RRP15-like protein (Rrp15) in Mus musculus [Q9CYX7]

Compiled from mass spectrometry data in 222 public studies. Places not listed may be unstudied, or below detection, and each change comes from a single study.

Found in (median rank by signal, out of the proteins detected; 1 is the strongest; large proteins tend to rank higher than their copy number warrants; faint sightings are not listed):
hepatoma cells: #580 of 8600 (1 study)
pluripotent stem cells: #1200 of 7000 (1 study)
Neuro-2a cells: #1500 of 6900 (3 studies, 1200 to 1600)
pancreatic cancer cells: #1600 of 7100 (1 study)
BMA3.1A7 cells: #1600 of 5500 (1 study)
MH22a cells: #1700 of 6300 (1 study)
CGR8 cells: #1800 of 6000 (1 study)
spinal cord stem cell cultures: #2000 of 7700 (1 study)
IMG microglial cells: #2100 of 7700 (2 studies, 1500 to 2800)
BV-2 cells: #2000 of 6200 (3 studies, 2000 to 3100)
LLC cells: #1900 of 5500 (1 study)
embryo head: #2300 of 7400 (1 study)
bone marrow inflammatory monocytes: #2200 of 6700 (1 study)
J774A.1 cells: #2100 of 5900 (1 study)
cancer-associated fibroblasts: #2000 of 5500 (1 study)
embryonic stem cells: #1900 of 5000 (25 studies, middle half 1400 to 2300)
hepatocytes: #2200 of 6600 (3 studies, 1500 to 3400)
naive CD4+ T cells: #1700 of 3800 (1 study)
CD8+ T cells: #2200 of 6600 (13 studies, middle half 1800 to 2300)
Hepa 1-6 cells: #2400 of 7800 (1 study)
activated CD4+ T cells: #1900 of 4600 (2 studies, 1400 to 2300)
Pfa1 embryonic fibroblasts: #1200 of 1900 (1 study)
primary myoblasts: #2100 of 5000 (2 studies, 1600 to 2500)
MEF cells: #2100 of 5100 (1 study)
T cells: #2300 of 6100 (3 studies, 1900 to 2500)
NIH-3T3 cells: #2200 of 5700 (5 studies, 1400 to 3100)
pancreatic epithelial cells: #2200 of 5400 (1 study)
CD4+ T cells: #2500 of 7100 (5 studies, 2300 to 3300)
small cell lung cancer cells: #2200 of 5700 (1 study)
neuroblastoma tumor: #2700 of 8200 (2 studies, 2300 to 3100)
RAW264.7 cells: #2100 of 5100 (4 studies, 660 to 2700)
Th17 cells: #2300 of 6000 (1 study)
peritoneal mast cells: #2100 of 4700 (1 study)
activated B cells: #2700 of 7800 (2 studies, 2200 to 3200)
embryonic fibroblasts: #2500 of 6400 (11 studies, middle half 2200 to 3100)
skin fibroblasts: #2300 of 5400 (1 study)
gastruloids: #2200 of 5000 (1 study)
blastocyst: #2300 of 5200 (2 studies, 1900 to 2700)
LM3 cells: #2400 of 5800 (1 study)
somites: #2800 of 7500 (1 study)
tenocytes: #2500 of 6200 (1 study)
naive CD8+ T cells: #2200 of 4700 (2 studies, 2100 to 2400)
muscle stem cells: #2500 of 5900 (2 studies, 2400 to 2600)
lung adenocarcinoma cells: #2400 of 5500 (1 study)
Ba/F3 cells: #2400 of 5300 (2 studies, 2100 to 2800)
spermatogonia: #2600 of 5900 (2 studies, 1900 to 3300)
Hoxb8 progenitor cells: #2400 of 4800 (1 study)
intestinal crypts: #2100 of 3800 (2 studies, 2000 to 2200)
Pfa1 cells: #2200 of 4100 (1 study)
immortalized bone marrow-derived macrophages: #2500 of 5100 (3 studies, 2400 to 2700)
Y1 cells: #2000 of 3400 (1 study)
immortalized macrophages: #2100 of 3400 (2 studies, 1100 to 3000)
marginal zone B cells: #2500 of 4900 (1 study)
splenic marginal zone B cells: #2500 of 4900 (1 study)
lung tumor: #2700 of 5500 (1 study)
posterior presomitic mesoderm: #3100 of 7400 (1 study)
anterior presomitic mesoderm: #3200 of 7500 (1 study)
intestinal organoids: #2700 of 5300 (2 studies, 2200 to 3200)
fibroblasts: #3100 of 6400 (2 studies)
cytotoxic T cells: #3100 of 6400 (4 studies, 2700 to 3500)
embryo: #2800 of 5400 (2 studies, 2700 to 3000)
B16 cells: #2900 of 5600 (1 study)
retina: #3100 of 6100 (2 studies, 2600 to 3500)
B16-F10 cells: #3400 of 7400 (1 study)
mIMCD-3 cells: #2700 of 4700 (1 study)
GT1-7 cells: #2600 of 4200 (1 study)
activated splenocytes: #2900 of 5000 (1 study)
AML12 cells: #2600 of 4100 (3 studies, 2000 to 2900)
preMegE bone marrow progenitors: #2700 of 4200 (1 study)
lymph node T cells: #3500 of 7000 (1 study)
lineage-negative bone marrow cells: #2700 of 4000 (1 study)
E0771 cells: #3300 of 6000 (1 study)
spleen B cells: #3200 of 5900 (2 studies, 3000 to 3500)
pancreas: #3700 of 7400 (2 studies, 3400 to 3900)
liver: #3500 of 6800 (14 studies, middle half 3000 to 4700)
head: #3300 of 5800 (1 study)
colon epithelium (Mus musculus with Citrobacter rodentium): #3400 of 6300 (1 study)
Th2 cells: #3700 of 7200 (2 studies, 3100 to 4200)
natural killer cells: #3000 of 4600 (2 studies, 2900 to 3000)
spleen: #4000 of 8200 (6 studies, 1900 to 5500)
peritoneal exudate cells: #3100 of 4700 (1 study)
peritoneal macrophages: #3700 of 6800 (1 study)
T-cell blasts: #2900 of 4100 (1 study)
preCFU-E bone marrow progenitors: #3000 of 4400 (1 study)
blood progenitor cells: #4100 of 8300 (1 study)
spinal cord neural stem cells: #3400 of 5400 (1 study)
hematopoietic progenitor cells: #3800 of 6600 (1 study)
microglia: #4000 of 7200 (4 studies, 1200 to 5500)
pancreatic cancer organoids: #3400 of 5100 (1 study)
thymus: #4200 of 7900 (2 studies, 4000 to 4500)
mast cells: #3900 of 6600 (1 study)
ovary: #4300 of 7900 (1 study)
kidney: #4000 of 6800 (3 studies, 2500 to 7000)
bone marrow-derived macrophages: #4400 of 8000 (2 studies, 4300 to 4500)
ML-1 cells: #4100 of 7000 (1 study)
cardiac outflow tract: #3900 of 6200 (1 study)
colon: #4700 of 8800 (3 studies, 4100 to 5000)
intestine: #4400 of 7800 (2 studies, 3500 to 5400)
C2C12 cells: #4000 of 6100 (2 studies, 3300 to 4700)
forearm bone: #4100 of 6400 (1 study)
glomerulus: #4500 of 7400 (2 studies, 3900 to 5200)
B cells: #4400 of 6800 (2 studies, 4100 to 4600)
spermatocytes: #4500 of 7000 (1 study)
lung: #4200 of 6200 (2 studies, 2200 to 6200)
paw skin: #4500 of 6900 (2 studies, 4300 to 4800)
femur: #4300 of 6200 (1 study)
colon epithelial cells: #4800 of 7300 (2 studies, 4700 to 5000)
spinal cord macrophages: #5200 of 8400 (1 study)
intestinal epithelial cells: #5000 of 7300 (1 study)
kidney glomerulus: #5600 of 8800 (1 study)
striatum: #6100 of 8800 (1 study)

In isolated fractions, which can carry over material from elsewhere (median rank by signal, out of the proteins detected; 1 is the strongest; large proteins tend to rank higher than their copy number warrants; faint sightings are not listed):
pluripotent stem cells, chromatin: #120 of 5600 (1 study)
embryonic stem cells, nucleus: #410 of 4900 (2 studies, 240 to 570)
embryonic stem cells, chromatin: #440 of 3400 (6 studies, 87 to 820)
leptotene/zygotene spermatocytes, chromatin: #310 of 1700 (1 study)
embryonic stem cells, acid-extracted histones: #290 of 1200 (1 study)
iKras PDAC cells, RNA-bound proteins (OOPS interface): #640 of 2200 (1 study)
embryonic stem cells, mitotic chromosomes: #770 of 3100 (1 study)
early differentiated embryonic stem cells, chromatin: #1200 of 4200 (1 study)
mesothelial cells, membranes: #1700 of 6000 (1 study)

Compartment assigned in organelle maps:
nucleus: liver, RAW264.7 cells
nucleus, non-chromatin: E14TG2a cells

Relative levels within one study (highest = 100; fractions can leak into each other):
blastocyst 100, morula 91, 8-cell embryo 50, late 2-cell embryo 23, down to late 1-cell embryo 10
BV-2 cells 100, microglia 57, cultured microglia 21
fractions of neural stem cells: nucleus 100, whole 33, cytosol 25

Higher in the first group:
mouse oocytes and preimplantation embryos | 8-cell embryo vs 4-cell embryo | 2.2-fold (n=3)
primary B cells from mouse lymph nodes | activated vs naive | 2.8-fold (n=3)
CD19+ B cells sorted from lymph nodes of adult C57BL/6 mice | LPS and IL-4 (24 h) vs naive | 2.8-fold (n=3)
B cells purified from lymph nodes of adult C57BL/6 mice | anti-CD40 (40 h) vs naive | 1.7-fold (n=3)
B cells purified from lymph nodes of adult C57BL/6 mice | anti-CD40 + IL-4 (40 h) vs naive | 2.2-fold (n=3)
B cells purified from lymph nodes of adult C57BL/6 mice | anti-IgM (40 h) vs naive | 2.9-fold (n=3)
B cells purified from lymph nodes of adult C57BL/6 mice | anti-IgM + anti-CD40 (40 h) vs naive | 3.4-fold (n=3); this study has 2 more such comparisons
primary CD4+ T cells from mice transduced with an empty vector | CD3/CD28 activation for 24 h vs non-stimulated, empty vector | 1.7-fold (n=4)
primary CD4+ T cells from mice transduced with an empty vector | CD3/CD28 activation for 48 h vs non-stimulated, empty vector | 1.6-fold (n=4)
CD8+ T cells from wild-type mice | CD3/CD28 stimulation for 48 h vs not stimulated, Foxk1 knockout | 1.5-fold (n=4)
EpCAM+ colonic epithelial cells sorted from distal colon of C57BL/6 mice | wild-type C. rodentium-attached cells (6 dpi) vs uninfected | 1.7-fold (n=3)
EpCAM+ colonic epithelial cells sorted from distal colon of C57BL/6 mice | CRM12 C. rodentium-attached cells (6 dpi) vs uninfected | 2-fold (n=3)
in vitro activated cytotoxic T lymphocytes from mouse, maintained in IL-2 | Usp30 knockout vs wild type, both restimulated with anti-CD3 for 4.5 h plus cycloheximide | 1.6-fold (n=4)
mouse embryonic fibroblasts and early iPSC colonies during reprogramming with Yamanaka factors | CYLD-deficient vs wild-type, day 3 of reprogramming | 1.6-fold (n=3)
mouse embryonic fibroblasts and early iPSC colonies during reprogramming with Yamanaka factors | CYLD-deficient vs wild-type, day 4 of reprogramming | 1.8-fold (n=3)
immortalized adult-derived mouse microglial (IMG) cells | Kdm5b knockout pool vs wild type, both with LPS for 24 h | 1.7-fold (n=3)
immortalized bone-marrow-derived macrophages from mice | Pam3CSK4 (100 ng/mL, 6 h) vs untreated | 2.9-fold (n=3)
immortalized bone-marrow-derived macrophages from mice | Pam3CSK4 priming then transfected Kdo2-lipid A vs untreated | 4.5-fold (n=3)
immortalized mouse macrophages (wild type) | LPS (6 h) vs untreated | 1.6-fold (n=3)
immortalized mouse macrophages with CRISPR MARCKS knockout | LPS (6 h) vs untreated, in MARCKS knockout cells | 1.6-fold (n=3)
immortalized mouse macrophages with CRISPR MARCKS knockout | LPS (24 h) vs untreated, in MARCKS knockout cells | 1.6-fold (n=3)
intestinal epithelial cells isolated from the colon of mice | wild-type Citrobacter rodentium infection vs uninfected | 2.6-fold (n=2)
mouse oocytes and preimplantation embryos | late 2-cell embryo vs late 1-cell embryo | 2.4-fold (n=3)
cultured primary mouse mast cells | IL-4 and IL-33 vs untreated | 1.8-fold (n=4)
mouse MBEC4 brain microvascular endothelial cells | low arginine vs normal arginine medium, both with DMSO | 1.6-fold (n=3)
mouse embryonic fibroblast (MEF) cells | osmotic stress (sucrose 450 mosm/L, 24 h) vs control medium, both Bpgm knockdown | 1.5-fold (n=5)
mouse oocytes and preimplantation embryos | morula vs 8-cell embryo | 1.6-fold (n=3)
naive CD4+ T cells purified from spleens of mice | 24 h activation with anti-CD3/CD28 vs resting, young mice | 2.6-fold (n=3)
mouse NIH-3T3 fibroblasts | valinomycin vs vehicle | quantified only in Valinomycin (n=3)

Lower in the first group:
splenic follicular B cells from mice, sorted and activated in culture with anti-IgM and IL-4 for 24 h | Myc knockout vs control | 1.7-fold (n=3)
membrane fraction of bone marrow cells from INR leukemic mice co-cultured with bone marrow endothelial cells | Compound 27 Elovl1 inhibitor (7 days) vs vehicle | quantified only in 7 d vehicle (n=3)
CD8 T cells from spleen of mice | Ant2 knockout vs wild type | quantified only in Wild type (n=5)
EpCAM+ colonic epithelial cells sorted from distal colon of C57BL/6 mice | C. rodentium-attached vs non-attached cells, wild-type infection at 6 dpi | 1.9-fold (n=3)
EpCAM+ colonic epithelial cells sorted from distal colon of C57BL/6 mice | C. rodentium-attached vs non-attached cells, CRM12 infection at 6 dpi | 1.5-fold (n=3)
neutrophils differentiated from mouse Hoxb8 cells for 4 days vs mouse Hoxb8 cell-derived progenitors, before differentiation | day 4 neutrophils vs day 0 progenitors, control cells | quantified only in d0 control (n=3)
mini-gut organoids grown from mouse Lgr5+ intestinal stem cells in Matrigel | differentiated enterocyte-like state (Wnt inhibition with IWP-2) vs crypt-like state (Wnt stimulation with CHIR99021) | 4.3-fold (n=3)
mini-gut organoids grown in Matrigel from mouse Lgr5+ intestinal stem cells | differentiated (Wnt inhibition, IWP-2) vs crypt-like (Wnt stimulation, CHIR99021) | 4.6-fold (n=3)
quiescent primary lung fibroblasts from mice, grown to confluence in culture | 450 mOsm/l medium vs 350 mOsm/l control, both at 37 °C | 1.4-fold (n=2)
primary hepatocytes isolated from liver of adult male C57BL/6NTac mice and 2D-cultured vs liver of adult male C57BL/6NTac mice | 24 h 2D culture of primary hepatocytes vs whole liver | 2.8-fold (n=8)
retina of mice | Ddx41 KI/KI knock-in vs wild type | 1.6-fold (n=3)

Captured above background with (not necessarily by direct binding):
anti-HA pull-downs from mouse B3 pre-B cells | HA-IKZF1 wild-type pull-down vs control cells pull-down | quantified only in IKZF1 wild type (n=3)
mitotic lysate pellet of metaphase-arrested mouse E14Tg2a embryonic stem cells | flow-sorted mitotic chromosomes vs mitotic lysate pellet | 4.7-fold (n=3)
streptavidin pull-downs from mouse embryonic stem cells | mTurbo-RBM7 (10 min biotin) vs untagged cells (10 min biotin) | quantified only in RBM7 10 min (n=3)
anti-EED pull-downs from mouse trophoblast stem cells | EED pull-down from wild-type vs Eed knockout cells | 2.6-fold (n=3)

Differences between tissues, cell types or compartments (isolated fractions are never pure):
FACS-sorted cells from mouse embryonic stem cell-derived gastruloids | BFP-positive vs reporter-negative cells | 1.5-fold higher (n=3)
Mus musculus nuclear extract | kidney vs liver, ZT4 | 4.4-fold lower (n=3)
Mus musculus nuclear extract | lung vs liver, ZT7 | 4.2-fold lower (n=3)
mouse neural stem cells | nucleus vs whole cell input | 3-fold higher (n=4)
mouse neural stem cells | nucleus vs cytosol | 3.8-fold higher (n=4)
Mus musculus | sorted mast cells vs total peritoneal exudate cells | 6-fold lower (n=6)
Mus musculus | pDC vs cDC2 | 2.2-fold lower (n=4)

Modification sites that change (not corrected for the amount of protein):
S11 phosphorylation (Q9CYX7): ULK1/ULK2 double knockout mouse embryonic fibroblasts | HBSS starvation (1 h) vs fed DMEM, in ULK1-re-expressing cells | 2-fold lower (n=5)
S19 phosphorylation (Q9CYX7): mouse mammary tumour cells with a conditional p38a (Mapk14) allele, SILAC-labelled cultures, phosphopeptide-enriched | p38a deletion (4-hydroxytamoxifen) vs ethanol vehicle | 1.6-fold lower (n=7)
S224 phosphorylation (Q9CYX7): mouse Ba/F3 pro-B cells expressing JAK2 V617F | Ybx1 shRNA knockdown vs non-targeting shRNA | quantified only in Ybx1 knockdown (n=4)
S242 phosphorylation (Q9CYX7): ULK1/ULK2 double knockout mouse embryonic fibroblasts | HBSS starvation (1 h) vs fed DMEM, in ULK1-re-expressing cells | 1.6-fold lower (n=5)
S242 phosphorylation (Q9CYX7): mouse NIH3T3 cell clones stably expressing human Erk1 | day 3 vs day 1 after plating, Erk1 R84H | 2.7-fold lower (n=3)
S265 phosphorylation (Q9CYX7): mouse 3T3-L1 adipocytes differentiated in culture | chronic insulin vs untreated, both insulin-stimulated | 1.8-fold higher (n=4)
S265 phosphorylation (Q9CYX7): mouse 3T3-L1 adipocytes differentiated in culture | dexamethasone vs untreated, both insulin-stimulated | 1.5-fold higher (n=4)
S265 phosphorylation (Q9CYX7): mouse 3T3-L1 adipocytes differentiated in culture | TNF vs untreated, both insulin-stimulated | 1.9-fold higher (n=4)
S265 phosphorylation (Q9CYX7): mouse Ba/F3 pro-B cells expressing JAK2 V617F | Ybx1 shRNA knockdown vs non-targeting shRNA | 1.9-fold lower (n=4)
S265 phosphorylation (Q9CYX7): quiescent primary lung fibroblasts from mice, grown to confluence in culture | 450 mOsm/l medium vs 350 mOsm/l control, both at 37 °C | 1.7-fold lower (n=2)